== Caenorhabditis elegans lbp-4 Fatty acid-binding protein homolog 4 ==

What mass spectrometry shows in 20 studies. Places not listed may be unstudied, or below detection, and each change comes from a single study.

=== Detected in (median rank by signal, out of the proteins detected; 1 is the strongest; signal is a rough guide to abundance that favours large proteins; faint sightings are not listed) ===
L4 larva  no. 1100 of 6000 (1 study)
larva  no. 1100 of 3300 (1 study)
whole animal  no. 1500 of 5000 (3 studies, 880 to 1500)
embryo  no. 970 of 1900 (1 study)
whole organism  no. 1600 of 4100 (6 studies, 1300 to 2300)
whole body  no. 2000 of 5100 (5 studies, 1700 to 2900)
adult worm  no. 1400 of 2100 (1 study)
dauer larva  no. 1700 of 3100 (1 study)
gonad  no. 1700 of 2500 (1 study)
young adult  no. 2800 of 5200 (2 studies, 2100 to 3500)

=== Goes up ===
L3 larvae (exiting dauer) vs dauer larvae [whole daf-2(e1370) mutant Caenorhabditis elegans larvae]: 2.8x (n=3)